**DDB1B (DNA damage-binding protein 1b) in Arabidopsis thaliana**

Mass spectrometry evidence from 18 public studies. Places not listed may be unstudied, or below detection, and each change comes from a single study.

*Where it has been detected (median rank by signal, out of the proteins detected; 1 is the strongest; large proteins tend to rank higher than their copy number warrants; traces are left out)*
- whole plant  no. 1400 of 7700 (2 studies, 550 to 2300)
- mature pollen  no. 1300 of 3700 (1 study)
- seed  no. 2500 of 7800 (1 study)
- root  no. 2400 of 7100 (4 studies, 930 to 3600)
- cultured cells  no. 1900 of 3500 (3 studies, 1900 to 2700)
- seedling  no. 3000 of 6200 (2 studies, 2100 to 3900)
- leaf epidermis  no. 2500 of 3700 (1 study)
- shoot  no. 3300 of 5200 (2 studies, 2700 to 4000)

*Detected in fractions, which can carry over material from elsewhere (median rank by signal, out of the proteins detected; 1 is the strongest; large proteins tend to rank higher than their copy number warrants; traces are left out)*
- seed, polysomes  no. 1500 of 5300 (1 study)
- cell suspension culture, soluble fraction  no. 1700 of 6000 (1 study)

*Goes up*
- pNHP1 line vs wild type, in leaves of 28-day-old Arabidopsis thaliana plants: 2x (n=3)
- pNHP2 line vs wild type, in leaves of 28-day-old Arabidopsis thaliana plants: 2.1x (n=3)
- 150 mM NaCl for 2 days vs untreated, in Col-0, in seedlings of Arabidopsis thaliana Col-0: 2.8x (n=3)
- carbon starvation vs control with carbon, in atg5 knockout, in Arabidopsis thaliana plants: 1.7x (n=4)
- carbon starvation vs control with carbon, in atg8 nine-gene mutant, in Arabidopsis thaliana plants: 1.6x (n=4)

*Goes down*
- imbibed (48 h) vs after-ripened seeds, monosomal fraction, in seeds of Arabidopsis thaliana accession Cvi-0: 1.6x (n=3)
- nitrogen starvation vs control with nitrogen, in atg5 knockout, in Arabidopsis thaliana plants: 1.8x (n=4)